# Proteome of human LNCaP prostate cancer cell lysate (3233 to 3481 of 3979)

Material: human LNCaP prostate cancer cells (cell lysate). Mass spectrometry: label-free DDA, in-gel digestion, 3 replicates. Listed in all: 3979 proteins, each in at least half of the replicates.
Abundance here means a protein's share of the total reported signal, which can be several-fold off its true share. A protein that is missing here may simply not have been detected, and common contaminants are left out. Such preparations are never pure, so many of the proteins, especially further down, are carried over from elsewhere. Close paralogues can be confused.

Heme A synthase COX15 (COX15): 6.8 ppm, known location: mitochondrion; cAMP-dependent protein kinase type II-beta regulatory subunit (PRKAR2B): 6.8 ppm, known location: cytoplasm and cell membrane; DNA replication complex GINS protein SLD5 (GINS4): 6.8 ppm, known location: nucleus and chromosome; Notchless protein homolog 1 (NLE1): 6.8 ppm, known location: nucleus and nucleolus; Secernin-3 (SCRN3): 6.8 ppm, found in 2 of 3; Tubulin beta-2A chain (TUBB2A): 6.7 ppm, found in 2 of 3, known location: cytoplasm and cytoskeleton; Actin-related protein 10 (ACTR10): 6.7 ppm, known location: cytoplasm and cytoskeleton; Mitochondrial carrier homolog 1 (MTCH1): 6.7 ppm, known location: mitochondrion; Riboflavin kinase (RFK): 6.7 ppm, found in 2 of 3, known location: cytoplasm; E3 ubiquitin-protein ligase ZNF598 (ZNF598): 6.7 ppm, found in 2 of 3, known location: cytoplasm and cytosol; Ras-related GTP-binding protein C (RRAGC): 6.7 ppm, known location: cytoplasm and nucleus; ATP-dependent RNA helicase DHX8 (DHX8): 6.7 ppm, known location: nucleus; Protein O-mannosyl-transferase TMTC3 (TMTC3): 6.7 ppm, found in 2 of 3, known location: membrane and endoplasmic reticulum; WD repeat-containing protein 43 (WDR43): 6.7 ppm, known location: nucleus and nucleolus; Arginyl-tRNA--protein transferase 1 (ATE1): 6.7 ppm, known location: nucleus and cytoplasm; Telomere length regulation protein TEL2 homolog (TELO2): 6.7 ppm, known location: cytoplasm and membrane; Ras-related protein Ral-B (RALB): 6.7 ppm, known location: cell membrane and midbody; Protein LSM14 homolog B (LSM14B): 6.6 ppm, found in 2 of 3, known location: cytoplasm and cytoplasmic ribonucleoprotein granule; Equilibrative nucleoside transporter 1 (SLC29A1): 6.6 ppm, known location: basolateral cell membrane and apical cell membrane; Transmembrane 9 superfamily member 2 (TM9SF2): 6.6 ppm, known location: endosome membrane and Golgi; Dolichyl-diphosphooligosaccharide--protein glycosyltransferase subunit DAD1 (DAD1): 6.6 ppm, known location: endoplasmic reticulum; Integrin-linked kinase-associated serine/threonine phosphatase 2C (ILKAP): 6.6 ppm, found in 2 of 3, known location: cytoplasm; Heparan-sulfate 6-O-sulfotransferase 2 (HS6ST2): 6.6 ppm, known location: membrane; Prominin-2 (PROM2): 6.6 ppm, known location: apical cell membrane and basolateral cell membrane; Peptidyl-prolyl cis-trans isomerase-like 4 (PPIL4): 6.6 ppm, found in 2 of 3, known location: nucleus.
Interferon regulatory factor 6 (IRF6): 6.6 ppm, found in 2 of 3, known location: nucleus and cytoplasm; RalA-binding protein 1 (RALBP1): 6.6 ppm, known location: cell membrane and cytoplasm; Abasic site processing protein HMCES (HMCES): 6.6 ppm, known location: chromosome; Proton-coupled zinc antiporter SLC30A1 (SLC30A1): 6.6 ppm, found in 2 of 3, known location: cell membrane and basolateral cell membrane; Small ribosomal subunit protein uS11m (MRPS11): 6.6 ppm, known location: mitochondrion; Tyrosine-protein phosphatase non-receptor type 6 (PTPN6): 6.6 ppm, known location: cytoplasm and nucleus; Phosphatidylserine lipase ABHD16A (ABHD16A): 6.5 ppm, found in 2 of 3, known location: membrane; Scaffold protein ILK (ILK): 6.5 ppm, found in 2 of 3, known location: cell junction and focal adhesion; Unhealthy ribosome biogenesis protein 2 homolog (URB2): 6.5 ppm, known location: nucleus and nucleolus; Ubiquitin-conjugating enzyme E2 variant 2 (UBE2V2): 6.5 ppm, found in 2 of 3; Transmembrane emp24 domain-containing protein 5 (TMED5): 6.5 ppm, found in 2 of 3, known location: endoplasmic reticulum and Golgi; Serpin B8 (SERPINB8): 6.5 ppm, known location: cytoplasm; E3 ubiquitin-protein ligase RNF14 (RNF14): 6.5 ppm, known location: cytoplasm and nucleus; Protein tweety homolog 3 (TTYH3): 6.4 ppm, known location: cell membrane; Core-binding factor subunit beta (CBFB): 6.4 ppm, known location: nucleus; DNA primase large subunit (PRIM2): 6.4 ppm, found in 2 of 3; Serpin H1 (SERPINH1): 6.4 ppm, known location: endoplasmic reticulum; 3'-5' exoribonuclease HELZ2 (HELZ2): 6.4 ppm, found in 2 of 3, known location: cytoplasm; Protein mono-ADP-ribosyltransferase PARP9 (PARP9): 6.4 ppm, found in 2 of 3, known location: cytoplasm and cytosol; Transmembrane ascorbate-dependent reductase CYB561 (CYB561): 6.4 ppm, known location: cytoplasmic vesicle and secretory vesicle; DnaJ homolog subfamily C member 21 (DNAJC21): 6.4 ppm, found in 2 of 3, known location: cytoplasm and nucleus; Ras association domain-containing protein 3 (RASSF3): 6.4 ppm, found in 2 of 3, known location: cytoplasm and cytoskeleton; Carboxypeptidase A4 (CPA4): 6.4 ppm, found in 2 of 3, known location: secreted; Syntaxin-binding protein 1 (STXBP1): 6.4 ppm, known location: cytoplasm and cytosol; AMP deaminase 3 (AMPD3): 6.4 ppm.
Protein arginine N-methyltransferase 7 (PRMT7): 6.3 ppm, known location: cytoplasm and cytosol; Enoyl-[acyl-carrier-protein] reductase, mitochondrial (MECR): 6.3 ppm, found in 2 of 3, known location: mitochondrion and cytoplasm; Dual specificity mitogen-activated protein kinase kinase 7 (MAP2K7): 6.3 ppm, found in 2 of 3, known location: nucleus and cytoplasm; Inositol monophosphatase 2 (IMPA2): 6.3 ppm, found in 2 of 3, known location: cytoplasm; Histone deacetylase complex subunit SAP18 (SAP18): 6.3 ppm, known location: nucleus and cytoplasm; Something about silencing protein 10 (UTP3): 6.3 ppm, known location: nucleus and nucleolus; Ubiquinone biosynthesis monooxygenase COQ6, mitochondrial (COQ6): 6.3 ppm, known location: mitochondrion and Golgi; Alpha-1,2-mannosyltransferase ALG9 (ALG9): 6.2 ppm, known location: endoplasmic reticulum; Molybdenum cofactor sulfurase (MOCOS): 6.2 ppm; TELO2-interacting protein 1 homolog (TTI1): 6.2 ppm, known location: cytoplasm; Triple functional domain protein (TRIO): 6.2 ppm, known location: cytoplasm and cell projection; Syntaxin-6 (STX6): 6.2 ppm, known location: Golgi and recycling endosome membrane; Fragile X messenger ribonucleoprotein 1 (FMR1): 6.2 ppm, found in 2 of 3, known location: cytoplasm and cytoplasmic ribonucleoprotein granule; Pleckstrin homology domain-containing family B member 1 (PLEKHB1): 6.1 ppm, known location: membrane and cytoplasm; Spermatogenesis-associated serine-rich protein 2 (SPATS2): 6.1 ppm, found in 2 of 3, known location: cytoplasm; NADH dehydrogenase [ubiquinone] 1 beta subcomplex subunit 6 (NDUFB6): 6.1 ppm, found in 2 of 3, known location: mitochondrion; Suppressor of SWI4 1 homolog (PPAN): 6.1 ppm, known location: nucleus and nucleolus; BAG family molecular chaperone regulator 5 (BAG5): 6.1 ppm; Tetraspanin-14 (TSPAN14): 6.1 ppm, known location: cell membrane; Cytokine-like nuclear factor N-PAC (GLYR1): 6.1 ppm, known location: nucleus and chromosome; NADH dehydrogenase [ubiquinone] 1 beta subcomplex subunit 5, mitochondrial (NDUFB5): 6.1 ppm, found in 2 of 3, known location: mitochondrion; UBX domain-containing protein 4 (UBXN4): 6.1 ppm, found in 2 of 3, known location: endoplasmic reticulum and nucleus; CCR4-NOT transcription complex subunit 3 (CNOT3): 6.1 ppm, known location: cytoplasm and nucleus; Vacuolar protein sorting-associated protein 41 homolog (VPS41): 6 ppm, known location: endosome membrane and late endosome membrane; Small ribosomal subunit protein eS4, Y isoform 1 (RPS4Y1): 6 ppm, found in 2 of 3.
Fibronectin type III domain-containing protein 3B (FNDC3B): 6 ppm, known location: membrane; Hyaluronan and proteoglycan link protein 1 (HAPLN1): 6 ppm, known location: secreted and extracellular space; Target of EGR1 protein 1 (TOE1): 6 ppm, found in 2 of 3, known location: nucleus and nucleolus; Prenylated Rab acceptor protein 1 (RABAC1): 6 ppm, known location: cell membrane and cytoplasm; Presenilin-2 (PSEN2): 6 ppm, known location: endoplasmic reticulum and Golgi; Stromal cell-derived factor 2-like protein 1 (SDF2L1): 6 ppm, known location: endoplasmic reticulum; Leukocyte elastase inhibitor (SERPINB1): 6 ppm, known location: secreted and cytoplasm; Mitochondrial fission factor (MFF): 6 ppm, found in 2 of 3, known location: mitochondrion and peroxisome; G2/mitotic-specific cyclin-B1 (CCNB1): 5.9 ppm, found in 2 of 3, known location: cytoplasm and nucleus; Mitochondrial amidoxime reducing component 2 (MTARC2): 5.9 ppm, known location: mitochondrion and peroxisome; Calcium uptake protein 1, mitochondrial (MICU1): 5.9 ppm, known location: mitochondrion; Protein spinster homolog 1 (SPNS1): 5.9 ppm, known location: lysosome and mitochondrion; Ubiquitin domain-containing protein 1 (UBTD1): 5.9 ppm, found in 2 of 3; Ras-related protein Rab-3B (RAB3B): 5.9 ppm, known location: cell membrane and Golgi; DDB1- and CUL4-associated factor 6 (DCAF6): 5.9 ppm, known location: nucleus; E3 SUMO-protein ligase PIAS2 (PIAS2): 5.8 ppm, known location: nucleus and pml body; Protein farnesyltransferase subunit beta (FNTB): 5.8 ppm, found in 2 of 3; Presenilin-associated rhomboid-like protein, mitochondrial (PARL): 5.8 ppm, known location: mitochondrion and nucleus; RNA-binding protein 3 (RBM3): 5.8 ppm, found in 2 of 3, known location: nucleus and cytoplasm; Pseudouridylate synthase RPUSD2 (RPUSD2): 5.8 ppm, found in 2 of 3; Eukaryotic translation initiation factor 2D (EIF2D): 5.8 ppm, found in 2 of 3, known location: cytoplasm; Oxysterol-binding protein-related protein 1 (OSBPL1A): 5.8 ppm, known location: late endosome; N-acetyl-beta-glucosaminyl-glycoprotein 4-beta-N-acetylgalactosaminyltransferase 1 (B4GALNT4): 5.8 ppm, known location: Golgi; Synaptosomal-associated protein 23 (SNAP23): 5.8 ppm, known location: cell membrane and synapse; ATP-dependent zinc metalloprotease YME1L1 (YME1L1): 5.8 ppm, known location: mitochondrion.
Sodium- and chloride-dependent creatine transporter 1 (SLC6A8): 5.8 ppm, found in 2 of 3, known location: cell membrane and apical cell membrane; Conserved oligomeric Golgi complex subunit 6 (COG6): 5.8 ppm, found in 2 of 3, known location: Golgi; Adhesion G protein-coupled receptor E5 (ADGRE5): 5.8 ppm, known location: cell membrane and secreted; TBC1 domain family member 24 (TBC1D24): 5.8 ppm, found in 2 of 3, known location: cell membrane and cytoplasm; Alpha-1,3/1,6-mannosyltransferase ALG2 (ALG2): 5.8 ppm, known location: endoplasmic reticulum; Fibrillin-2 (FBN2): 5.8 ppm, known location: secreted and extracellular space; Kinetochore protein NDC80 homolog (NDC80): 5.8 ppm, known location: nucleus and chromosome; Pleckstrin homology domain-containing family B member 2 (PLEKHB2): 5.8 ppm, known location: recycling endosome membrane; HEAT repeat-containing protein 3 (HEATR3): 5.7 ppm; SLIT and NTRK-like protein 3 (SLITRK3): 5.7 ppm, found in 2 of 3, known location: membrane; Heterogeneous nuclear ribonucleoprotein H2 (HNRNPH2): 5.7 ppm, found in 2 of 3, known location: nucleus and nucleoplasm; Coiled-coil domain-containing protein 93 (CCDC93): 5.7 ppm, found in 2 of 3, known location: early endosome; TBC1 domain family member 1 (TBC1D1): 5.7 ppm, known location: nucleus; Stromal membrane-associated protein 1 (SMAP1): 5.7 ppm, known location: cell membrane; REST corepressor 3 (RCOR3): 5.7 ppm, found in 2 of 3, known location: nucleus; Calsyntenin-3 (CLSTN3): 5.7 ppm, known location: postsynaptic cell membrane and endoplasmic reticulum; Multivesicular body subunit 12A (MVB12A): 5.6 ppm, known location: cytoplasm and nucleus; Sialidase-1 (NEU1): 5.6 ppm, known location: lysosome and cell membrane; Rho GTPase-activating protein 6 (ARHGAP6): 5.6 ppm, found in 2 of 3, known location: cytoplasm; DIS3-like exonuclease 2 (DIS3L2): 5.6 ppm, known location: cytoplasm and p-body; PSME3-interacting protein (PSME3IP1): 5.6 ppm, found in 2 of 3, known location: nucleus; Patatin-like phospholipase domain-containing protein 2 (PNPLA2): 5.6 ppm, known location: lipid droplet and cell membrane; DnaJ homolog subfamily C member 5 (DNAJC5): 5.5 ppm, known location: cytoplasm and cytosol; Peroxisomal leader peptide-processing protease (TYSND1): 5.5 ppm, found in 2 of 3, known location: peroxisome; PDZ and LIM domain protein 1 (PDLIM1): 5.5 ppm, found in 2 of 3, known location: cytoplasm and cytoskeleton.
Core histone macro-H2A.2 (MACROH2A2): 5.5 ppm, known location: nucleus and chromosome; Peptidyl-prolyl cis-trans isomerase NIMA-interacting 4 (PIN4): 5.5 ppm, found in 2 of 3, known location: nucleus and nucleolus; Translation initiation factor eIF2B subunit gamma (EIF2B3): 5.5 ppm, found in 2 of 3, known location: cytoplasm and cytosol; Protein numb homolog (NUMB): 5.4 ppm, known location: cell membrane and endosome membrane; Large ribosomal subunit protein eL22 (RPL22): 5.4 ppm, found in 2 of 3, known location: cytoplasm; Sulfotransferase 1A1 (SULT1A1): 5.4 ppm, known location: cytoplasm; Chromodomain-helicase-DNA-binding protein 1-like (CHD1L): 5.4 ppm, found in 2 of 3, known location: nucleus and chromosome; ATP-binding cassette sub-family B member 10, mitochondrial (ABCB10): 5.4 ppm, known location: mitochondrion; ATP synthase subunit s, mitochondrial (DMAC2L): 5.4 ppm, known location: mitochondrion; Ankyrin repeat and LEM domain-containing protein 2 (ANKLE2): 5.4 ppm, known location: endoplasmic reticulum; Phosphatidate phosphatase LPIN1 (LPIN1): 5.3 ppm, found in 2 of 3, known location: cytoplasm and cytosol; Bromodomain-containing protein 2 (BRD2): 5.3 ppm, known location: nucleus and chromosome; tRNA-dihydrouridine(16/17) synthase [NAD(P)(+)]-like (DUS1L): 5.3 ppm, known location: cytoplasm and nucleus; BH3-interacting domain death agonist (BID): 5.3 ppm, found in 2 of 3, known location: cytoplasm and mitochondrion; Sorting nexin-18 (SNX18): 5.3 ppm, found in 2 of 3, known location: endomembrane system and endosome membrane; Origin recognition complex subunit 3 (ORC3): 5.3 ppm, known location: nucleus and chromosome; E3 ubiquitin-protein ligase ARIH2 (ARIH2): 5.3 ppm, found in 2 of 3, known location: nucleus and cytoplasm; Ubiquitin-conjugating enzyme E2 R2 (UBE2R2): 5.3 ppm, found in 2 of 3; Putative histone H2B type 2-C (H2BC20P): 5.3 ppm, known location: nucleus and chromosome; Scaffold attachment factor B2 (SAFB2): 5.3 ppm, found in 2 of 3, known location: cytoplasm and nucleus; Gasdermin-E (GSDME): 5.3 ppm, known location: cell membrane and cytoplasm; Torsin-1B (TOR1B): 5.3 ppm, known location: endoplasmic reticulum and nucleus; Protocadherin gamma-A10 (PCDHGA10): 5.2 ppm, found in 2 of 3, known location: cell membrane; Cytospin-A (SPECC1L): 5.2 ppm, found in 2 of 3, known location: cytoplasm and cytoskeleton; Serine/threonine-protein kinase TAO1 (TAOK1): 5.2 ppm, found in 2 of 3, known location: cytoplasm.
Kallikrein-2 (KLK2): 5.2 ppm; Pentraxin-related protein PTX3 (PTX3): 5.2 ppm, known location: secreted; DnaJ homolog subfamily C member 1 (DNAJC1): 5.2 ppm, known location: endoplasmic reticulum and nucleus; Ubiquitin-conjugating enzyme E2 J1 (UBE2J1): 5.2 ppm, found in 2 of 3, known location: endoplasmic reticulum; Histidine ammonia-lyase (HAL): 5.2 ppm; ATP-dependent DNA helicase DDX31 (DDX31): 5.2 ppm, found in 2 of 3, known location: nucleus and nucleolus; RNA polymerase II subunit A C-terminal domain phosphatase SSU72 (SSU72): 5.2 ppm, known location: nucleus and cytoplasm; Protein Hikeshi (HIKESHI): 5.1 ppm, found in 2 of 3, known location: cytoplasm and cytosol; SNW domain-containing protein 1 (SNW1): 5.1 ppm, known location: nucleus; Phospholipid scramblase 3 (PLSCR3): 5.1 ppm, known location: mitochondrion and nucleus; Serine/threonine-protein kinase tousled-like 2 (TLK2): 5.1 ppm, known location: nucleus and nucleoplasm; F-box-like/WD repeat-containing protein TBL1X (TBL1X): 5.1 ppm, known location: nucleus; Semaphorin-7A (SEMA7A): 5.1 ppm, known location: cell membrane; Heterochromatin protein 1-binding protein 3 (HP1BP3): 5.1 ppm, known location: nucleus and chromosome; WD repeat-containing protein 91 (WDR91): 5.1 ppm, known location: early endosome membrane and late endosome membrane; Pre-mRNA-splicing factor CWC22 homolog (CWC22): 5 ppm, found in 2 of 3, known location: nucleus; Nucleolar protein 10 (NOL10): 5 ppm, found in 2 of 3, known location: nucleus and nucleolus; Dedicator of cytokinesis protein 4 (DOCK4): 5 ppm, known location: cell membrane and cell projection; Decreased expression in renal and prostate cancer protein (DERPC): 5 ppm, known location: nucleus; Glypican-1 (GPC1): 5 ppm, known location: cell membrane and endosome; Mothers against decapentaplegic homolog 2 (SMAD2): 5 ppm, known location: cytoplasm and nucleus; Transcription initiation factor TFIID subunit 5 (TAF5): 5 ppm, known location: nucleus; E3 ubiquitin-protein ligase UHRF1 (UHRF1): 5 ppm, found in 2 of 3, known location: nucleus; Bifunctional UDP-N-acetylglucosamine 2-epimerase/N-acetylmannosamine kinase (GNE): 5 ppm, known location: cytoplasm and cytosol; DnaJ homolog subfamily B member 2 (DNAJB2): 5 ppm, found in 2 of 3, known location: cytoplasm and nucleus.
Polypeptide N-acetylgalactosaminyltransferase 6 (GALNT6): 5 ppm, known location: Golgi; Tetratricopeptide repeat protein 9C (TTC9C): 5 ppm; Serine/threonine-protein kinase 3 (STK3): 5 ppm, found in 2 of 3, known location: cytoplasm and nucleus; Transmembrane emp24 domain-containing protein 1 (TMED1): 5 ppm, known location: cell membrane and endoplasmic reticulum; Vacuolar protein sorting-associated protein 37D (VPS37D): 4.9 ppm, known location: late endosome membrane; Elongin-C (ELOC): 4.9 ppm, found in 2 of 3, known location: nucleus; Anoctamin-6 (ANO6): 4.9 ppm, found in 2 of 3, known location: cell membrane; Latexin (LXN): 4.9 ppm, found in 2 of 3, known location: cytoplasm; C-Maf-inducing protein (CMIP): 4.9 ppm, known location: nucleus and cytoplasm; Aldo-keto reductase family 1 member C3 (AKR1C3): 4.8 ppm, known location: cytoplasm; Zinc finger protein-like 1 (ZFPL1): 4.8 ppm, found in 2 of 3, known location: Golgi; Zinc transporter SLC39A7 (SLC39A7): 4.8 ppm, known location: endoplasmic reticulum and Golgi; UPF0489 protein C5orf22 (C5orf22): 4.8 ppm, found in 2 of 3; Phosphatidylinositol 3-kinase regulatory subunit alpha (PIK3R1): 4.8 ppm, found in 2 of 3; Transcription intermediary factor 1-alpha (TRIM24): 4.8 ppm, found in 2 of 3, known location: nucleus and cytoplasm; Protein FMC1 homolog (FMC1): 4.8 ppm, found in 2 of 3, known location: mitochondrion; Histone PARylation factor 1 (HPF1): 4.8 ppm, found in 2 of 3, known location: chromosome and nucleus; Kynurenine--oxoglutarate transaminase 3 (KYAT3): 4.8 ppm, found in 2 of 3; Telomerase Cajal body protein 1 (WRAP53): 4.8 ppm, found in 2 of 3, known location: nucleus and cajal body; Serum paraoxonase/arylesterase 1 (PON1): 4.8 ppm, known location: secreted and extracellular space; Citramalyl-CoA lyase, mitochondrial (CLYBL): 4.8 ppm, found in 2 of 3, known location: mitochondrion; Ral GTPase-activating protein subunit beta (RALGAPB): 4.8 ppm, found in 2 of 3; Small nuclear ribonucleoprotein E (SNRPE): 4.8 ppm, found in 2 of 3, known location: cytoplasm and cytosol; Ubiquitin-like protein 4A (UBL4A): 4.8 ppm, found in 2 of 3, known location: cytoplasm and cytosol; Protein FAM114A2 (FAM114A2): 4.8 ppm.
Immunoglobulin superfamily member 3 (IGSF3): 4.7 ppm, known location: membrane; Serine/threonine-protein kinase RIO2 (RIOK2): 4.7 ppm, found in 2 of 3, known location: cytoplasm; Tetraspanin-33 (TSPAN33): 4.7 ppm, known location: cell membrane and cell junction; Multifunctional methyltransferase subunit TRM112-like protein (TRMT112): 4.7 ppm, known location: nucleus and nucleoplasm; Transcription factor Sp3 (SP3): 4.7 ppm, found in 2 of 3, known location: nucleus and pml body; Exocyst complex component 5 (EXOC5): 4.7 ppm, found in 2 of 3, known location: cytoplasm and midbody; Formylglycine-generating enzyme (SUMF1): 4.7 ppm, known location: endoplasmic reticulum; POU domain, class 2, transcription factor 1 (POU2F1): 4.7 ppm, found in 2 of 3, known location: nucleus; Peptidylprolyl isomerase domain and WD repeat-containing protein 1 (PPWD1): 4.7 ppm, found in 2 of 3, known location: nucleus; Phosphatidylinositol-3,5-bisphosphate 3-phosphatase MTMR6 (MTMR6): 4.7 ppm, found in 2 of 3, known location: cytoplasm and endoplasmic reticulum; Endophilin-B1 (SH3GLB1): 4.7 ppm, known location: cytoplasm and Golgi; Cyclic GMP-AMP phosphodiesterase SMPDL3A (SMPDL3A): 4.7 ppm, found in 2 of 3, known location: secreted; Catenin alpha-2 (CTNNA2): 4.7 ppm, found in 2 of 3, known location: cell membrane and cytoplasm; Retinol dehydrogenase 10 (RDH10): 4.7 ppm, found in 2 of 3, known location: microsome membrane and endoplasmic reticulum; RNA polymerase II-associated protein 1 (RPAP1): 4.6 ppm, known location: nucleus; Cell cycle control protein 50A (TMEM30A): 4.6 ppm, found in 2 of 3, known location: membrane and cell membrane; Neuronal membrane glycoprotein M6-b (GPM6B): 4.6 ppm, known location: cell membrane; KH domain-containing, RNA-binding, signal transduction-associated protein 3 (KHDRBS3): 4.6 ppm, known location: nucleus; Ras-related protein Rab-3A (RAB3A): 4.6 ppm, found in 2 of 3, known location: cytoplasm and cytosol; Ethanolamine kinase 1 (ETNK1): 4.6 ppm, known location: cytoplasm; Dedicator of cytokinesis protein 5 (DOCK5): 4.6 ppm, known location: cytoplasm and cell membrane; Ferritin light chain (FTL): 4.5 ppm, found in 2 of 3, known location: cytoplasmic vesicle and autophagosome; Ubiquitin carboxyl-terminal hydrolase 34 (USP34): 4.5 ppm; Unconventional myosin-IXb (MYO9B): 4.5 ppm, found in 2 of 3, known location: cytoplasm and cell cortex; Multiple inositol polyphosphate phosphatase 1 (MINPP1): 4.5 ppm, found in 2 of 3, known location: endoplasmic reticulum and secreted.
GTP-binding protein Rheb (RHEB): 4.5 ppm, known location: endomembrane system and lysosome; DNA primase small subunit (PRIM1): 4.5 ppm, found in 2 of 3; Ras-related protein Rab-6B (RAB6B): 4.5 ppm, known location: Golgi and endoplasmic reticulum; Protein O-glucosyltransferase 1 (POGLUT1): 4.5 ppm, known location: endoplasmic reticulum; Chromosome alignment-maintaining phosphoprotein 1 (CHAMP1): 4.5 ppm, found in 2 of 3, known location: nucleus and chromosome; RNA-binding protein NOB1 (NOB1): 4.5 ppm, known location: nucleus; WD repeat and FYVE domain-containing protein 1 (WDFY1): 4.4 ppm, found in 2 of 3, known location: early endosome; WD repeat-containing protein 70 (WDR70): 4.4 ppm, found in 2 of 3; PTB domain-containing engulfment adapter protein 1 (GULP1): 4.4 ppm, found in 2 of 3, known location: cytoplasm; Probable ATP-dependent RNA helicase DDX49 (DDX49): 4.4 ppm, known location: nucleus and nucleolus; REST corepressor 1 (RCOR1): 4.4 ppm, found in 2 of 3, known location: nucleus; 5-cytosine rRNA methyltransferase NSUN4 (NSUN4): 4.4 ppm, found in 2 of 3, known location: mitochondrion; NFU1 iron-sulfur cluster scaffold homolog, mitochondrial (NFU1): 4.4 ppm, known location: mitochondrion and cytoplasm; tRNA N6-adenosine threonylcarbamoyltransferase, mitochondrial (OSGEPL1): 4.4 ppm, found in 2 of 3, known location: mitochondrion; Nuclear envelope pore membrane protein POM 121 (POM121): 4.4 ppm, known location: nucleus and nuclear pore complex; Antigen peptide transporter 1 (TAP1): 4.4 ppm, known location: endoplasmic reticulum; Casein kinase II subunit beta (CSNK2B): 4.3 ppm, found in 2 of 3, known location: nucleus; Neogenin (NEO1): 4.3 ppm, known location: cell membrane; 1-acylglycerol-3-phosphate O-acyltransferase ABHD5 (ABHD5): 4.3 ppm, found in 2 of 3, known location: cytoplasm and lipid droplet; WD repeat-containing protein 48 (WDR48): 4.3 ppm, known location: nucleus and cytoplasm; Dynamin-3 (DNM3): 4.3 ppm, found in 2 of 3, known location: cytoplasm and cytoskeleton; LLGL scribble cell polarity complex component 2 (LLGL2): 4.3 ppm, known location: cytoplasm; E3 ubiquitin-protein ligase ARIH1 (ARIH1): 4.3 ppm, known location: cytoplasm and nucleus; Tissue-type plasminogen activator (PLAT): 4.3 ppm, known location: secreted and extracellular space.